**Ndae1 – Anion exchange protein, Drosophila melanogaster**

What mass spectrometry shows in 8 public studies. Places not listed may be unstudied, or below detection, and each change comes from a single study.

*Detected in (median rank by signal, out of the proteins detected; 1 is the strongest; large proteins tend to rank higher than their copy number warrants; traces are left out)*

  head  no. 920 of 5300 (3 studies, 540 to 1400)
  midgut  no. 990 of 1900 (2 studies, 970 to 1000)
  larva  no. 2100 of 5100 (2 studies, 1300 to 2900)
  prepupa  no. 2500 of 6900 (1 study)

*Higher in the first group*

  POLγ exonuclease-deficient mtDNA mutator vs tamas wild-type control [fat body of third instar Drosophila melanogaster larvae]: 3.6x (n=4)

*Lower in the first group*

  P. entomophila infection (16 h) vs uninfected [dissected guts of adult female Drosophila melanogaster]: 1.6x (n=5)
  0 h RPF vs -4 h RPF [midguts of w1118 Drosophila melanogaster animals]: 3.3x (n=4)